Proteins in exosomes from human HEK293T cells and their ATG7 and ATG12 knockout derivatives (1 to 260 of 4160)

Exosomes were purified from the conditioned medium of human HEK293T cells and of HEK293T lines lacking ATG7 or ATG12. Both genes belong to the ubiquitin-like conjugation machinery that attaches LC3 to membranes during autophagy, so the knockouts cannot carry out canonical autophagy. The list pools the wild-type and knockout vesicle samples and describes the general protein content of these vesicles.

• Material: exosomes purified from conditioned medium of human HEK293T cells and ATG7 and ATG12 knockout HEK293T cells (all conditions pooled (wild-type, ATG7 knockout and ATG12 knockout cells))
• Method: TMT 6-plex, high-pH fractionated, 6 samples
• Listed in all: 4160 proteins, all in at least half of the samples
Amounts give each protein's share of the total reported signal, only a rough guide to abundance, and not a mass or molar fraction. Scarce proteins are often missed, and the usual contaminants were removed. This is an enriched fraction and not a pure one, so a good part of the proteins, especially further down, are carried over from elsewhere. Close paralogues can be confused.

rank,gene name,description,share (%),known location
1,HSPA8,Heat shock cognate 71 kDa protein,0.93,cytoplasm and melanosome
2,FN1,Fibronectin,0.92,secreted and extracellular space
3,HSPA1B/HSPA1A,Heat shock 70 kDa protein 1B,0.85,cytoplasm and cytoskeleton
4,PDCD6IP,Programmed cell death 6-interacting protein,0.65,cytoplasm and cytosol
5,ATP1A1,Sodium/potassium-transporting ATPase subunit alpha-1,0.63,cell membrane and basolateral cell membrane
6,PARP1,Poly [ADP-ribose] polymerase 1,0.6,chromosome and nucleus
7,HSPG2,Basement membrane-specific heparan sulfate proteoglycan core protein,0.59,secreted and extracellular space
8,LAMC1,Laminin subunit gamma-1,0.45,secreted and extracellular space
9,TLN1,Talin-1,0.44,cell projection and ruffle membrane
10,MYH9,Myosin-9,0.44,cytoplasm and cytoskeleton
11,ENO1,Alpha-enolase,0.43,cytoplasm and cell membrane
12,ACTG1,"Actin, cytoplasmic 2",0.42,cytoplasm and cytoskeleton
13,ANXA6,Annexin A6,0.39,cytoplasm and melanosome
14,HSP90AA1,Heat shock protein HSP 90-alpha,0.38,nucleus and cytoplasm
15,CLTC,Clathrin heavy chain 1,0.36,cytoplasmic vesicle membrane and membrane
16,LAMB1,Laminin subunit beta-1,0.34,secreted and extracellular space
17,KIF23,Kinesin-like protein KIF23,0.33,nucleus and cytoplasm
18,LAMA5,Laminin subunit alpha-5,0.31,secreted and extracellular space
19,FLNA,Filamin-A,0.31,cytoplasm and cell cortex
20,PTGFRN,Prostaglandin F2 receptor negative regulator,0.31,endoplasmic reticulum and Golgi
21,IGF2R,Cation-independent mannose-6-phosphate receptor,0.3,Golgi and endosome membrane
22,EPB41L2,Band 4.1-like protein 2,0.3,cytoplasm and cytoskeleton
23,DYNC1H1,Cytoplasmic dynein 1 heavy chain 1,0.3,cytoplasm and cytoskeleton
24,PRKDC,DNA-dependent protein kinase catalytic subunit,0.29,nucleus and nucleolus
25,EEF2,Elongation factor 2,0.29,cytoplasm and nucleus
26,H2BC12/H2BC12L,Histone H2B type 1-K,0.28,nucleus and chromosome
27,MFGE8,Lactadherin,0.28,membrane and secreted
28,RPL5,Large ribosomal subunit protein uL18,0.28,cytoplasm and nucleus
29,SLIT2,Slit homolog 2 protein,0.26,secreted
30,PKM,Pyruvate kinase PKM,0.26,cytoplasm and nucleus
31,STIP1,Stress-induced-phosphoprotein 1,0.26,cytoplasm and nucleus
32,IGSF8,Immunoglobulin superfamily member 8,0.26,cell membrane
33,RPL3,Large ribosomal subunit protein uL3,0.26,nucleus and nucleolus
34,CTNNA1,Catenin alpha-1,0.25,cytoplasm and cytoskeleton
35,AGRN,Agrin,0.25,secreted and extracellular space
36,VCP,Transitional endoplasmic reticulum ATPase,0.25,cytoplasm and cytosol
37,VPS4A,Vacuolar protein sorting-associated protein 4A,0.25,late endosome membrane and midbody
38,RDX,Radixin,0.24,cell membrane and cytoplasm
39,NID2,Nidogen-2,0.23,secreted and extracellular space
40,CEP55,Centrosomal protein of 55 kDa,0.23,cytoplasm and cytoskeleton
41,CNP,"2',3'-cyclic-nucleotide 3'-phosphodiesterase",0.23,membrane and melanosome
42,H4C1,Histone H4,0.23,nucleus and chromosome
43,DIP2B,Disco-interacting protein 2 homolog B,0.23,cell projection and dendrite
44,SDCBP,Syntenin-1,0.22,cell junction and focal adhesion
45,GAPDH,Glyceraldehyde-3-phosphate dehydrogenase,0.22,cytoplasm and cytosol
46,CANX,Calnexin,0.22,endoplasmic reticulum and mitochondrion
47,EPB41L3,Band 4.1-like protein 3,0.22,cytoplasm and cytoskeleton
48,YWHAE,14-3-3 protein epsilon,0.21,nucleus and cytoplasm
49,ITGB1,Integrin beta-1,0.21,cell membrane and cell projection
50,HSP90B1,Endoplasmin,0.21,endoplasmic reticulum and sarcoplasmic reticulum lumen
51,RPL4,Large ribosomal subunit protein uL4,0.21,cytoplasm
52,EZR,Ezrin,0.21,apical cell membrane and cell projection
53,AHNAK,Neuroblast differentiation-associated protein AHNAK,0.2,nucleus
54,TUBB4B,Tubulin beta-4B chain,0.2,cytoplasm and cytoskeleton
55,TFRC,Transferrin receptor protein 1,0.2,cell membrane and melanosome
56,PLXNB2,Plexin-B2,0.2,cell membrane
57,EDIL3,EGF-like repeat and discoidin I-like domain-containing protein 3,0.2,secreted
58,SLC3A2,Amino acid transporter heavy chain SLC3A2,0.2,apical cell membrane and cell membrane
59,CKB,Creatine kinase B-type,0.2,cytoplasm and cytosol
60,GNB1,Guanine nucleotide-binding protein G(I)/G(S)/G(T) subunit beta-1,0.2,
61,IRS4,Insulin receptor substrate 4,0.2,cell membrane
62,HSP90AB1,Heat shock protein HSP 90-beta,0.19,cytoplasm and melanosome
63,DNAJA1,DnaJ homolog subfamily A member 1,0.19,membrane and cytoplasm
64,EEF1A1/EEF1A1P5,Elongation factor 1-alpha 1,0.19,cytoplasm and nucleus
65,TUBA4A,Tubulin alpha-4A chain,0.19,cytoplasm and cytoskeleton
66,IST1,IST1 homolog,0.19,cytoplasmic vesicle and cytoplasm
67,H3C1/H3-4,Histone H3.1,0.19,nucleus and chromosome
68,VCL,Vinculin,0.19,cell membrane and cell junction
69,RPS27A,Ubiquitin-ribosomal protein eS31 fusion protein,0.18,cytoplasm and nucleus
70,CTNND1,Catenin delta-1,0.18,cell junction and adherens junction
71,CALM3/CALM2/CALM1,Calmodulin-3,0.18,cytoplasm and cytoskeleton
72,ANXA2/ANXA2P2,Annexin A2,0.18,secreted and extracellular space
73,FASN,Fatty acid synthase,0.18,cytoplasm and melanosome
74,ATP2B1,Plasma membrane calcium-transporting ATPase 1,0.18,cell membrane and basolateral cell membrane
75,DSG2,Desmoglein-2,0.18,cell membrane and cell junction
76,HSPA5,Endoplasmic reticulum chaperone BiP,0.18,endoplasmic reticulum and melanosome
77,AMOT,Angiomotin,0.18,cell junction and tight junction
78,NID1,Nidogen-1,0.17,secreted and extracellular space
79,PPIA,Peptidyl-prolyl cis-trans isomerase A,0.17,cytoplasm and secreted
80,PLS3,Plastin-3,0.17,cytoplasm
81,PGK1,Phosphoglycerate kinase 1,0.17,cytoplasm and cytosol
82,PTK7,Inactive tyrosine-protein kinase 7,0.17,membrane and cell junction
83,EPRS1,Bifunctional glutamate/proline--tRNA ligase,0.17,cytoplasm and cytosol
84,BASP1,Brain acid soluble protein 1,0.17,cell membrane and cell projection
85,ANXA5,Annexin A5,0.17,
86,ANXA11,Annexin A11,0.17,cytoplasm and melanosome
87,STXBP3,Syntaxin-binding protein 3,0.17,cytoplasm and cytosol
88,PRPF8,Pre-mRNA-processing-splicing factor 8,0.16,nucleus
89,SCRIB,Protein scribble homolog,0.16,cell membrane and cell junction
90,FREM2,FRAS1-related extracellular matrix protein 2,0.16,cell membrane
91,LAMA1,Laminin subunit alpha-1,0.16,secreted and extracellular space
92,RPL7,Large ribosomal subunit protein uL30,0.16,cytoplasm
93,RAP1B/RAP1BL,Ras-related protein Rap-1b,0.16,cell membrane and cytoplasm
94,BSG,Basigin,0.16,melanosome and cell membrane
95,RPS6,Small ribosomal subunit protein eS6,0.16,cytoplasm and nucleus
96,XRCC5,X-ray repair cross-complementing protein 5,0.16,nucleus and nucleolus
97,MSN,Moesin,0.16,cell membrane and cytoplasm
98,CPNE3,Copine-3,0.16,nucleus and cytoplasm
99,IQGAP1,Ras GTPase-activating-like protein IQGAP1,0.16,cell membrane and nucleus
100,DNAJC7,DnaJ homolog subfamily C member 7,0.16,cytoplasm and nucleus
101,PLXNA1,Plexin-A1,0.15,cell membrane
102,YWHAZ,14-3-3 protein zeta/delta,0.15,cytoplasm and melanosome
103,XRCC6,X-ray repair cross-complementing protein 6,0.15,nucleus and chromosome
104,CCT8,T-complex protein 1 subunit theta,0.15,cytoplasm and cytoskeleton
105,MTHFD1,"C-1-tetrahydrofolate synthase, cytoplasmic",0.15,cytoplasm
106,SLC1A5,Neutral amino acid transporter B(0),0.15,cell membrane and melanosome
107,GOLGB1,Golgin subfamily B member 1,0.15,Golgi
108,LRP1,Prolow-density lipoprotein receptor-related protein 1,0.15,cell membrane and membrane
109,AFDN,Afadin,0.15,cell junction and adherens junction
110,RPS3A,Small ribosomal subunit protein eS1,0.15,cytoplasm and nucleus
111,HSPA4,Heat shock 70 kDa protein 4,0.15,cytoplasm
112,VPS37B,Vacuolar protein sorting-associated protein 37B,0.14,late endosome membrane
113,CCT3,T-complex protein 1 subunit gamma,0.14,cytoplasm
114,DLG1,Disks large homolog 1,0.14,cell membrane and basolateral cell membrane
115,SNRNP200,U5 small nuclear ribonucleoprotein 200 kDa helicase,0.14,nucleus
116,TSG101,Tumor susceptibility gene 101 protein,0.14,cytoplasm and early endosome membrane
117,HNRNPU,Heterogeneous nuclear ribonucleoprotein U,0.14,nucleus and chromosome
118,EHD1,EH domain-containing protein 1,0.14,recycling endosome membrane and early endosome membrane
119,CASK,Peripheral plasma membrane protein CASK,0.14,nucleus and cytoplasm
120,RPS4X,"Small ribosomal subunit protein eS4, X isoform",0.14,cytoplasm and nucleus
121,CHMP4B,Charged multivesicular body protein 4b,0.13,cytoplasm and cytosol
122,UTRN,Utrophin,0.13,postsynaptic cell membrane and cytoplasm
123,ALDOA,Fructose-bisphosphate aldolase A,0.13,cytoplasm and myofibril
124,PDIA3,Protein disulfide-isomerase A3,0.13,endoplasmic reticulum and melanosome
125,LYN,Tyrosine-protein kinase Lyn,0.13,cell membrane and nucleus
126,CD2AP,CD2-associated protein,0.13,cytoplasm and cytoskeleton
127,RPL8,Large ribosomal subunit protein uL2,0.13,cytoplasm
128,CCT2,T-complex protein 1 subunit beta,0.13,cytoplasm
129,CFL1,Cofilin-1,0.13,nucleus and cytoplasm
130,RACGAP1,Rac GTPase-activating protein 1,0.13,nucleus and cytoplasm
131,ST13/ST13P5,Hsc70-interacting protein,0.13,cytoplasm
132,GDI2,Rab GDP dissociation inhibitor beta,0.13,cytoplasm and membrane
133,RPS2,Small ribosomal subunit protein uS5,0.13,cytoplasm and nucleus
134,PDIA4,Protein disulfide-isomerase A4,0.13,endoplasmic reticulum and melanosome
135,MAP4K4,Mitogen-activated protein kinase kinase kinase kinase 4,0.12,cytoplasm
136,NOTCH2,Neurogenic locus notch homolog protein 2,0.12,cell membrane and nucleus
137,ATP2A2,Sarcoplasmic/endoplasmic reticulum calcium ATPase 2,0.12,endoplasmic reticulum and sarcoplasmic reticulum membrane
138,RAB1A,Ras-related protein Rab-1A,0.12,Golgi and endoplasmic reticulum
139,BCAP31,B-cell receptor-associated protein 31,0.12,endoplasmic reticulum
140,DNAJA2,DnaJ homolog subfamily A member 2,0.12,membrane
141,RPL10,Large ribosomal subunit protein uL16,0.12,cytoplasm
142,LAMA4,Laminin subunit alpha-4,0.12,secreted and extracellular space
143,MYH10,Myosin-10,0.12,cell projection and lamellipodium
144,PXDN,Peroxidasin homolog,0.12,secreted and extracellular space
145,PKN2,Serine/threonine-protein kinase N2,0.12,cytoplasm and nucleus
146,CPNE8,Copine-8,0.12,
147,PTPRF,Receptor-type tyrosine-protein phosphatase F,0.12,membrane
148,RPS3,Small ribosomal subunit protein uS3,0.12,cytoplasm and nucleus
149,TPI1,Triosephosphate isomerase,0.12,cytoplasm
150,ITGAV,Integrin alpha-V,0.12,cell membrane and cell junction
151,RPL7A,Large ribosomal subunit protein eL8,0.12,cytoplasm
152,BROX,BRO1 domain-containing protein BROX,0.12,nucleus
153,GNAI2,Guanine nucleotide-binding protein G(i) subunit alpha-2,0.12,cytoplasm and cytoskeleton
154,EFTUD2,116 kDa U5 small nuclear ribonucleoprotein component,0.12,nucleus
155,H1-4,Histone H1.4,0.12,nucleus and chromosome
156,HLA-A,"HLA class I histocompatibility antigen, A alpha chain",0.12,cell membrane and endoplasmic reticulum
157,EIF3A,Eukaryotic translation initiation factor 3 subunit A,0.12,cytoplasm
158,GNAS,Guanine nucleotide-binding protein G(s) subunit alpha isoforms short,0.11,cell membrane
159,PRDX1,Peroxiredoxin-1,0.11,cytoplasm and melanosome
160,CD81,CD81 antigen,0.11,cell membrane and basolateral cell membrane
161,PALS2,Protein PALS2,0.11,membrane
162,AKAP12,A-kinase anchor protein 12,0.11,cytoplasm and cell cortex
163,COL18A1,Collagen alpha-1(XVIII) chain,0.11,secreted and extracellular space
164,RPSA,Small ribosomal subunit protein uS2,0.11,cell membrane and cytoplasm
165,RPL6,Large ribosomal subunit protein eL6,0.11,cytoplasm and cytosol
166,ACLY,ATP-citrate synthase,0.11,cytoplasm and cytosol
167,RPS11,Small ribosomal subunit protein uS17,0.11,cytoplasm and nucleus
168,HGS,Hepatocyte growth factor-regulated tyrosine kinase substrate,0.11,cytoplasm and early endosome membrane
169,H2AC18/H2AC14/H2AC12/…,Histone H2A type 2-A,0.11,nucleus and chromosome
170,GPRIN1,G protein-regulated inducer of neurite outgrowth 1,0.11,cell membrane and cell projection
171,GLG1,Golgi apparatus protein 1,0.11,Golgi and cytoplasm
172,PHGDH,D-3-phosphoglycerate dehydrogenase,0.11,
173,SH3GL1,Endophilin-A2,0.11,cytoplasm and early endosome membrane
174,UBA1,Ubiquitin-like modifier-activating enzyme 1,0.11,cytoplasm and mitochondrion
175,ADGRL2,Adhesion G protein-coupled receptor L2,0.11,postsynaptic cell membrane
176,SNAP23,Synaptosomal-associated protein 23,0.11,cell membrane and synapse
177,P4HB,Protein disulfide-isomerase,0.11,endoplasmic reticulum and melanosome
178,ATP1B3,Sodium/potassium-transporting ATPase subunit beta-3,0.11,apical cell membrane and basolateral cell membrane
179,CTNNB1,Catenin beta-1,0.11,cytoplasm and nucleus
180,BAG5,BAG family molecular chaperone regulator 5,0.11,
181,DDX21,Nucleolar RNA helicase 2,0.11,nucleus and nucleolus
182,NCL,Nucleolin,0.11,nucleus and nucleolus
183,MVB12A,Multivesicular body subunit 12A,0.11,cytoplasm and nucleus
184,TAOK1,Serine/threonine-protein kinase TAO1,0.11,cytoplasm
185,AHCY,Adenosylhomocysteinase,0.11,cytoplasm and melanosome
186,ADAM10,Disintegrin and metalloproteinase domain-containing protein 10,0.11,cell membrane and Golgi
187,IGSF3,Immunoglobulin superfamily member 3,0.11,membrane
188,RPS8,Small ribosomal subunit protein eS8,0.11,cytoplasm and membrane
189,TCP1,T-complex protein 1 subunit alpha,0.11,cytoplasm and cytosol
190,HSPH1,Heat shock protein 105 kDa,0.11,cytoplasm
191,VPS28,Vacuolar protein sorting-associated protein 28 homolog,0.11,cell membrane and late endosome membrane
192,SRGAP2/SRGAP2B/SRGAP2C,SLIT-ROBO Rho GTPase-activating protein 2,0.11,cell membrane and cell projection
193,TOP1,DNA topoisomerase 1,0.11,nucleus and nucleolus
194,ATIC,Bifunctional purine biosynthesis protein ATIC,0.1,cytoplasm and cytosol
195,CCT5,T-complex protein 1 subunit epsilon,0.1,cytoplasm and cytoskeleton
196,PACSIN2,Protein kinase C and casein kinase substrate in neurons protein 2,0.1,cytoplasm and cytoskeleton
197,RPL17,Large ribosomal subunit protein uL22,0.1,cytoplasm
198,FRAS1,Extracellular matrix organizing protein FRAS1,0.1,cell membrane
199,TAGLN2,Transgelin-2,0.1,
200,CALR,Calreticulin,0.1,endoplasmic reticulum and cytoplasm
201,LAMB2,Laminin subunit beta-2,0.1,secreted and extracellular space
202,CPD,Carboxypeptidase D,0.099,cell membrane
203,SLK,STE20-like serine/threonine-protein kinase,0.099,cytoplasm
204,NME2,Nucleoside diphosphate kinase B,0.099,cytoplasm and cell projection
205,ACTN4,Alpha-actinin-4,0.098,nucleus and cytoplasm
206,MDK,Midkine,0.098,secreted
207,ITGA6,Integrin alpha-6,0.097,cell membrane
208,RPL13A,Large ribosomal subunit protein uL13,0.096,cytoplasm
209,EMILIN3,EMILIN-3,0.095,secreted and extracellular space
210,SLC12A2,Solute carrier family 12 member 2,0.095,basolateral cell membrane
211,RTCB,RNA-splicing ligase RtcB homolog,0.095,nucleus and cytoplasm
212,LGALS3BP,Galectin-3-binding protein,0.095,secreted and extracellular space
213,NUMA1,Nuclear mitotic apparatus protein 1,0.094,nucleus and nucleoplasm
214,KIF5B,Kinesin-1 heavy chain,0.094,cytoplasm and cytoskeleton
215,EHD4,EH domain-containing protein 4,0.093,early endosome membrane and recycling endosome membrane
216,RPLP0,Large ribosomal subunit protein uL10,0.093,nucleus and cytoplasm
217,NCAM1,Neural cell adhesion molecule 1,0.093,cell membrane and secreted
218,CCT7,T-complex protein 1 subunit eta,0.093,cytoplasm
219,PRPF6,Pre-mRNA-processing factor 6,0.093,nucleus and nucleoplasm
220,TSPAN6,Tetraspanin-6,0.093,membrane
221,RAB7A,Ras-related protein Rab-7a,0.092,cytoplasmic vesicle and phagosome membrane
222,ITGB3,Integrin beta-3,0.092,cell membrane and cell projection
223,DHX9,ATP-dependent RNA helicase A,0.09,nucleus and nucleoplasm
224,FHL1,Four and a half LIM domains protein 1,0.09,cytoplasm and nucleus
225,CHMP2B,Charged multivesicular body protein 2b,0.09,cytoplasm and cytosol
226,SLC39A10,Zinc transporter ZIP10,0.09,cell membrane and apical cell membrane
227,YWHAQ,14-3-3 protein theta,0.09,cytoplasm
228,CKAP4,Cytoskeleton-associated protein 4,0.09,endoplasmic reticulum and cell membrane
229,DDX1,ATP-dependent RNA helicase DDX1,0.089,nucleus and cytoplasm
230,PFN1,Profilin-1,0.088,cytoplasm and cytoskeleton
231,PAICS,Bifunctional phosphoribosylaminoimidazole carboxylase/phosphoribosylaminoimidazole succinocarboxamide synthetase,0.088,
232,CCT6A,T-complex protein 1 subunit zeta,0.088,cytoplasm
233,ITGA4,Integrin alpha-4,0.088,membrane
234,FKBP4,Peptidyl-prolyl cis-trans isomerase FKBP4,0.088,cytoplasm and cytosol
235,TNIK,TRAF2 and NCK-interacting protein kinase,0.088,nucleus and cytoplasm
236,COPA,Coatomer subunit alpha,0.087,cytoplasm and Golgi
237,LARS1,"Leucine--tRNA ligase, cytoplasmic",0.087,cytoplasm
238,EIF4G1,Eukaryotic translation initiation factor 4 gamma 1,0.087,cytoplasm and nucleus
239,RPL28,Large ribosomal subunit protein eL28,0.087,cytoplasm
240,ROBO1,Roundabout homolog 1,0.086,cell membrane and cell projection
241,NEDD4L,E3 ubiquitin-protein ligase NEDD4-like,0.086,cytoplasm and Golgi
242,CHMP2A,Charged multivesicular body protein 2a,0.085,late endosome membrane and nucleus
243,ARHGDIA,Rho GDP-dissociation inhibitor 1,0.085,cytoplasm
244,CACNA2D1,Voltage-dependent calcium channel subunit alpha-2/delta-1,0.085,membrane and cell membrane
245,LDHB,L-lactate dehydrogenase B chain,0.085,cytoplasm and mitochondrion
246,RPL13,Large ribosomal subunit protein eL13,0.085,cytoplasm
247,SMC1A,Structural maintenance of chromosomes protein 1A,0.084,nucleus and chromosome
248,RPS12,Small ribosomal subunit protein eS12,0.084,cytoplasm and nucleus
249,RUVBL1,RuvB-like 1,0.083,nucleus and nucleoplasm
250,AARS1,"Alanine--tRNA ligase, cytoplasmic",0.083,cytoplasm and nucleus
251,THBS1,Thrombospondin-1,0.083,secreted and cell surface
252,ENPP1,Ectonucleotide pyrophosphatase/phosphodiesterase family member 1,0.082,cell membrane and basolateral cell membrane
253,FMNL2,Formin-like protein 2,0.082,cytoplasm
254,EIF4A1,Eukaryotic initiation factor 4A-I,0.082,cytoplasm and perinuclear region
255,PGAM1,Phosphoglycerate mutase 1,0.082,
256,WDR1,WD repeat-containing protein 1,0.082,cytoplasm and cytoskeleton
257,EIF5A/EIF5AL1,Eukaryotic translation initiation factor 5A-1,0.082,cytoplasm and nucleus
258,GPC4,Glypican-4,0.082,cell membrane and secreted
259,ERBIN,Erbin,0.081,cell junction and hemidesmosome
260,KPNB1,Importin subunit beta-1,0.081,cytoplasm and nucleus

Canonical exosome proteins rank high, including ALIX (PDCD6IP), syntenin-1, PTGFRN, IGSF8, lactadherin and the chaperone HSC70 (HSPA8). Basement-membrane and matrix proteins such as fibronectin, perlecan, laminins, agrin and nidogen-2 are also prominent and likely co-purify with the vesicles. The midbody proteins KIF23 and CEP55 point to midbody remnants in the preparation.